## XP_020922018.1 (tropomodulin-1), Sus scrofa

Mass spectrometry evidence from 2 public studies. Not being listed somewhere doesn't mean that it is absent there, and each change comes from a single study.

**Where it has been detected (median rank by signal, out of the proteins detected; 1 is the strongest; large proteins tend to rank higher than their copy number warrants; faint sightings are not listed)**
heart [no. 230 of 1300 (2 studies, 190 to 270)]
biceps femoris muscle [no. 200 of 910 (1 study)]
triceps brachii muscle [no. 220 of 950 (1 study)]
skeletal muscle [no. 340 of 1800 (2 studies, 280 to 400)]
skeletal muscle (upper arm) [no. 410 of 1600 (1 study)]
skeletal muscle (thigh) [no. 430 of 1700 (1 study)]